## Inf2 (Inverted formin-2) in Rattus norvegicus [E9PT22]

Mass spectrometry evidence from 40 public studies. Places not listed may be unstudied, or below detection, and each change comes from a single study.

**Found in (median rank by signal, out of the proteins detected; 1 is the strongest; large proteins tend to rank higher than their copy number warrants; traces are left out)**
• trigeminal ganglion — #490 of 4800 (1 study)
• blood — #360 of 1400 (1 study)
• cardiomyocyte-neuron co-culture — #870 of 2500 (1 study)
• bone marrow mesenchymal stromal cells — #1500 of 7300 (1 study)
• NR8383 cells — #1500 of 6000 (1 study)
• astrocytes — #1300 of 3700 (1 study)
• Sertoli cells — #1500 of 4400 (1 study)
• cardiomyocytes — #1500 of 4200 (2 studies, 1400 to 1600)
• spinal cord — #2000 of 6700 (2 studies, 1100 to 3000)
• cardiac fibroblasts — #1300 of 2800 (1 study)
• biotube graft — #1000 of 1600 (1 study)
• lung — #2400 of 7600 (2 studies, 2200 to 2700)
• cultured neuronal cells — #2300 of 6300 (1 study)
• frontal cortex — #2400 of 5800 (2 studies, 1600 to 3300)
• liver — #2200 of 4400 (2 studies, 1600 to 2800)
• R28 cells — #2200 of 4200 (1 study)
• cerebellar white matter — #2400 of 4900 (1 study)
• nucleus accumbens — #2700 of 5900 (2 studies, 1600 to 3900)
• hippocampus — #2600 of 5200 (6 studies, 2200 to 3600)
• medial amygdala — #2500 of 4500 (1 study)
• medial prefrontal cortex — #2600 of 4500 (1 study)
• heart — #3100 of 6500 (2 studies, 3000 to 3300)
• primitive heart tube — #3600 of 7100 (1 study)
• glomerulus — #3400 of 6200 (1 study)
• spermatids — #2800 of 4200 (1 study)
• neurointermediate lobe of pituitary — #4300 of 7800 (1 study)
• heart primordium — #4700 of 7200 (1 study)

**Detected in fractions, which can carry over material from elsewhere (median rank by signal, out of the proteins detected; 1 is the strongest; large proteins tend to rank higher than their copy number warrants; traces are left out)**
• L6 myoblasts, membranes — #380 of 6200 (1 study)

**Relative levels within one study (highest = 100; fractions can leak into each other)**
• lung 100, skeletal muscle 30, testis 17, kidney 14
• tumor cell spheroids 100, angiotumoroids 66, microvascular fragment spheroids 28

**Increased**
• angiotumoroids of primary rat breast tumor cells co-cultured with adipose-derived microvascular fragments in low-attachment culture vs spheroids of rat adipose-derived microvascular fragments grown in low-attachment culture; angiotumoroid (tumor cells plus microvascular fragments) vs microvascular fragment spheroid: 2.3× (n=4)
• liver of adult female Wistar rats; pregnancy (day 18 of gestation) vs non-pregnant: 2.7× (n=7)
• neonatal rat ventricular myocytes in culture; Tbx18 transduction vs GFP transduction: 2.3× (n=5)

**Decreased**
• angiotumoroids of primary rat breast tumor cells co-cultured with adipose-derived microvascular fragments in low-attachment culture vs spheroids of primary rat breast tumor cells grown in low-attachment culture; angiotumoroid (tumor cells plus microvascular fragments) vs tumor cell spheroid: 1.5× (n=4)
• hippocampus of 8.5-month-old male rats; NHE6 knockout vs wild type: 1.6× (n=7)
• membrane-enriched fraction of rat L6 myoblast cell line differentiated into myotubes; 3 days of differentiation vs undifferentiated myoblasts: 1.5× (n=3)
• membrane-enriched fraction of rat L6 myoblast cell line differentiated into myotubes; 7-day myotubes vs undifferentiated myoblasts: 1.7× (n=3)
• rat RCS chondrosarcoma cells; Torin1 vs untreated, wild type: 1.9× (n=4)
• rat RCS chondrosarcoma cells; Torin1 vs untreated, Tex264 knockout: 1.5× (n=4)

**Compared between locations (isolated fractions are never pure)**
• Rattus norvegicus; lung vs kidney: 6.8× higher (n=4)

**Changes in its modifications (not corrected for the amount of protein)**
• S1070 phosphorylation (E9PT22): differentiated rat L6 myotubes; hyperosmotic stress vs untreated: 1.9× higher (n=3)
• S1197 phosphorylation (E9PT22): differentiated rat L6 myotubes; hyperosmotic stress vs untreated: 2.1× higher (n=3)